Title: Danio rerio ppih – Peptidyl-prolyl cis-trans isomerase

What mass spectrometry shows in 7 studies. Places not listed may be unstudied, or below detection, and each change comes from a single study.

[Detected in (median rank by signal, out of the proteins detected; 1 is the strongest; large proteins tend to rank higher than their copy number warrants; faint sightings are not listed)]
  sperm: rank 1300 of 4700 (1 study)
  PAC2 cells: rank 1700 of 6400 (1 study)
  endothelial cells: rank 960 of 2000 (1 study)
  embryo: rank 2000 of 3800 (1 study)
  liver: rank 2400 of 5200 (1 study)
  larval trunk: rank 3000 of 5700 (1 study)
  ventricle: rank 3500 of 5000 (1 study)

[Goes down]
  zebrafish PAC2 embryonic cell line cultured cells; day 28 (late stationary phase) vs day 4 (early exponential phase): 1.6-fold (n=3)